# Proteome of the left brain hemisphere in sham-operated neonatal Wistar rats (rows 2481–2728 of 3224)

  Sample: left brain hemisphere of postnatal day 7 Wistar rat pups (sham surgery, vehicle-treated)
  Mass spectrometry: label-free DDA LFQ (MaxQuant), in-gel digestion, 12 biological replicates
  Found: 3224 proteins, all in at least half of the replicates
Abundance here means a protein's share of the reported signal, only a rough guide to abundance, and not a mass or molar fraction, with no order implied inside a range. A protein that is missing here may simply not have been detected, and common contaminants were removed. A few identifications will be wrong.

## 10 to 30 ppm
  Abcb7
  Abcf3
  Abhd16a
  Abhd6
  Acadm
  Adar
  Amz2
  Anks1b
  Atp5pf
  Cacna2d3
  Camlg
  Carmil3
  Cit
  Clvs1
  Commd3
  Comt
  Creld1
  Csdc2
  Cstb
  Ctnnbl1
  Czib
  Ddx21
  Dhodh
  Dkc1
  Dnajc3
  Dpy30
  Dynlt1
  Echdc1
  Eif2b1
  Eipr1
  Emc3
  Eml1
  Epdr1
  Ephx1
  Esyt1
  Exoc6
  Fbxo3
  Fbxo6
  Gclm
  Gcsh
  Gfm1
  Gipc1
  Glyr1
  Gpam
  Gpx1
  Gpx4
  Grik3
  Grm2
  Gss
  Gsta5
  Gstz1
  Hmgb2
  Hmgcl
  Hpcal4
  Hpx
  Hspa2
  Ilk
  Ilkap
  Irf2bpl
  Jpt1
  Lgmn
  Lrrc8a
  Magi2
  Micu1
  Micu3
  Mpped2
  Naa35
  Ndufs6
  Nolc1
  NP_001004240.1 (glycosylphosphatidylinositol anchor attachment 1 protein)
  NP_001007667.1 (mitochondrial chaperone BCS1)
  NP_001008324.1 (phosphomannomutase 1)
  NP_001008891.2 (translocon-associated protein subunit alpha precursor)
  NP_001011894.1 (proteasome activator complex subunit 3)
  NP_001011953.1 (GPI-anchor transamidase precursor)
  NP_001013875.1 (hemoglobin alpha, adult chain 3)
  NP_001014040.2 (uncharacterized protein C19orf48 homolog)
  NP_001017487.1 (BRI3-binding protein precursor)
  NP_001020899.1 (SWI/SNF-related matrix-associated actin-dependent regulator of chromatin subfamily B member 1)
  NP_001020933.1 (histone-lysine N-methyltransferase SMYD3)
  NP_001030332.1 (serine/arginine-rich splicing factor 11)
  NP_001041359.1 (uncharacterized protein LOC317456)
  NP_001094186.1 (son of sevenless homolog 1)
  NP_001094210.1 (metastasis-associated protein MTA2)
  NP_001099326.1 (charged multivesicular body protein 6)
  NP_001099576.1 (eukaryotic translation elongation factor 1 epsilon-1)
  NP_001099632.1 (phospholipase ABHD3)
  NP_001099689.1 (U4/U6 small nuclear ribonucleoprotein Prp31)
  NP_001099728.1 (TBC1 domain family member 17)
  NP_001100226.1 (NADH dehydrogenase [ubiquinone] 1 beta subcomplex subunit 11, mitochondrial)
  NP_001100251.2 (NADH dehydrogenase [ubiquinone] 1 alpha subcomplex subunit 12)
  NP_001100609.1 (membrane-associated phosphatidylinositol transfer protein 2)
  NP_001100709.1 (adenylate cyclase type 1)
  NP_001100863.2 (protein diaphanous homolog 1)
  NP_001100994.1 (repulsive guidance molecule A)
  NP_001101662.1 (beta-galactosidase precursor)
  NP_001101959.2 (ras GTPase-activating-like protein IQGAP1)
  NP_001102018.1 (60S ribosomal protein L22-like 1)
  NP_001102285.1 (tetraspanin-7)
  NP_001102294.1 (rRNA/tRNA 2-O-methyltransferase fibrillarin-like protein 1)
  NP_001102488.1 (ras-related protein Rab-9B)
  NP_001102551.1 (WD repeat-containing protein 26)
  NP_001102815.1 (UPF0577 protein KIAA1324-like homolog)
  NP_001103007.1 (Sjoegren syndrome/scleroderma autoantigen 1)
  NP_001121050.1 (protein FAM91A1)
  NP_001123977.1 (NADH dehydrogenase [ubiquinone] 1 alpha subcomplex subunit 6)
  NP_001128182.2 (protein canopy homolog 3 precursor)
  NP_001128190.1 (pentatricopeptide repeat domain-containing protein 3, mitochondrial)
  NP_001128442.1 (myotubularin-related protein 13)
  NP_001128467.1 (glucosamine-6-phosphate isomerase 1)
  NP_001166907.1 (UPF0553 protein C9orf64 homolog)
  NP_001178537.1 (CDGSH iron-sulfur domain-containing protein 2)
  NP_001258179.1 (syntaxin-binding protein 5-like)
  NP_001258252.1 (U2 small nuclear ribonucleoprotein A)
  NP_001289146.1 (ELAV-like protein 2)
  NP_062242.2 (inter-alpha-trypsin inhibitor heavy chain H4 precursor)
  NP_110468.2 (neuronal pentraxin receptor)
  NP_116001.2 (signal transducer and activator of transcription 1-alpha/beta isoform alpha)
  NP_446364.2 (cytohesin-3)
  NP_620260.2 (phospholipid phosphatase 3)
  NP_758838.2 (ganglioside GM2 activator precursor)
  Nutf2
  Oscp1
  Pacsin2
  Pcdha4
  Pcna
  Pcyt1a
  Pcyt2
  Pelp1
  Pex5
  Pi4k2a
  Pick1
  Plppr1
  Pmpcb
  Pon2
  Ppfia4
  Ppp1r1a
  Ppp2r2d
  Prkci
  Prnp
  Prpf6
  Prrc1
  Prxl2a
  Prxl2b
  Rab12
  Rab31
  Rab4b
  Rab8a
  Rae1
  Rbmxrtl
  Rpl36
  Rpl36a
  Rps28
  Rwdd1
  Scg2
  Selenbp1
  Serinc1
  Serpini1
  Sf3a2
  Shank1
  Slc6a17
  Slc6a9
  Smarce1
  Smu1
  Spast
  Stx6
  Suox
  Synpo
  Syt11
  Syt5
  Tamm41
  Tmem33
  Tmem35a
  Tomm22
  Tpbg
  Tppp3
  Tsc22d1
  Ttc5
  Ube2i
  Ublcp1
  Vti1a
  Wipi2
  Xkr4
  XP_002729360.1 (late secretory pathway protein AVL9 homolog isoform X4)
  XP_002729862.2 (WASH complex subunit 5)
  XP_006227853.1 (cleft lip and palate transmembrane protein 1-like protein isoform X1)
  XP_006231238.2 (tight junction protein ZO-2 isoform X1)
  XP_006232012.1 (ATP-dependent RNA helicase DHX29 isoform X2)
  XP_006232578.1 (microtubule-associated protein 9 isoform X2)
  XP_006233728.1 (protein transport protein Sec16A isoform X3)
  XP_006234420.1 (secernin-3 isoform X1)
  XP_006234767.1 (ER membrane protein complex subunit 7 isoform X1)
  XP_006235089.1 (heat shock 70 kDa protein 12B isoform X1)
  XP_006237097.2 (plexin-D1 isoform X1)
  XP_006237627.1 (rho GDP-dissociation inhibitor 2 isoform X1)
  XP_006237867.1 (39S ribosomal protein L15, mitochondrial isoform X1)
  XP_006238116.1 (ubiquitin-associated protein 2 isoform X1)
  XP_006238248.1 (A-kinase anchor protein 2 isoform X1)
  XP_006242152.1 (polymerase delta-interacting protein 3 isoform X1)
  XP_006245737.1 (tyrosine-protein kinase Yes isoform X1)
  XP_006250832.1 (ankyrin repeat domain-containing protein 17 isoform X9)
  XP_006252603.1 (sarcolemmal membrane-associated protein isoform X1)
  XP_006257405.1 (probable ATP-dependent RNA helicase DDX23 isoform X1)
  XP_008758589.1 (E3 ubiquitin-protein ligase MARCHF5 isoform X1)
  XP_008759357.1 (metaxin-1 isoform X1)
  XP_008767953.1 (succinate dehydrogenase cytochrome b560 subunit, mitochondrial isoform X1)
  XP_017452881.1 (luc7-like protein 3 isoform X5)
  XP_017453975.1 (F-box/LRR-repeat protein 18 isoform X1)
  XP_017456396.1 (cell division cycle protein 23 homolog isoform X1)
  XP_038935595.1 (UHRF1-binding protein 1-like isoform X2)
  XP_038935731.1 (casein kinase I isoform X2)
  XP_038937674.1 (vasodilator-stimulated phosphoprotein isoform X6)
  XP_038938338.1 (immunoglobulin superfamily containing leucine-rich repeat protein 2)
  XP_038938565.1 (microtubule-associated protein 4 isoform X20)
  XP_038940256.1 (myeloid-derived growth factor)
  XP_038940628.1 (GRB10-interacting GYF protein 2 isoform X1)
  XP_038941489.1 (peptidyl-tRNA hydrolase 2, mitochondrial isoform X1)
  XP_038945207.1 (small G protein signaling modulator 1 isoform X3)
  XP_038948562.1 (DBIRD complex subunit ZNF326 isoform X2)
  XP_038950533.1 (ephrin-B2 isoform X1)
  XP_038951492.1 (probable G-protein coupled receptor 158 isoform X1)
  XP_038951687.1 (la-related protein 4B isoform X4)
  XP_038951755.1 (nebulette isoform X5)
  XP_038952177.1 (ran-binding protein 9 isoform X2)
  XP_038953303.1 (protein disulfide-isomerase TMX3 isoform X1)
  XP_038953738.1 (target of Myb protein 1 isoform X2)
  XP_038954494.1 (poly(rC)-binding protein 3 isoform X1)
  XP_038954689.1 (Golgi-associated PDZ and coiled-coil motif-containing protein isoform X1)
  XP_038954793.1 (heterogeneous nuclear ribonucleoprotein H3 isoform X2)
  XP_038956586.1 (ubiquitin specific peptidase 9, Y-linked isoform X2)
  XP_038958469.1 (28S ribosomal protein S27, mitochondrial isoform X2)
  XP_038959425.1 (importin-11)
  XP_038960025.1 (integrin alpha-6 isoform X2)
  XP_038960539.1 (RNA-binding protein Raly isoform X2)
  XP_038961157.1 (protein zer-1 homolog isoform X4)
  XP_038961385.1 (vam6/Vps39-like protein isoform X2)
  XP_038961390.1 (protein GOLM2 isoform X2)
  XP_038962242.1 (plakophilin-4 isoform X9)
  XP_038962786.1 (ADP-ribose glycohydrolase MACROD2 isoform X6)
  XP_038963555.1 (CCA tRNA nucleotidyltransferase 1, mitochondrial isoform X1)
  XP_038964920.1 (coiled-coil domain-containing protein 136 isoform X8)
  XP_038966991.1 (FK506-binding protein 15 isoform X3)
  XP_038968231.1 (acyl-CoA thioesterase 3 isoform X1)
  XP_038968378.1 (HEAT repeat-containing protein 5B isoform X4)
  XP_038968988.1 (elongation factor-like GTPase 1 isoform X1)
  XP_227459.1 (histone H2B type 2-E)
  XP_345267.3 (E3 ubiquitin-protein ligase TRIM33 isoform X1)
  XP_575106.2 (TBC1 domain family member 13 isoform X1)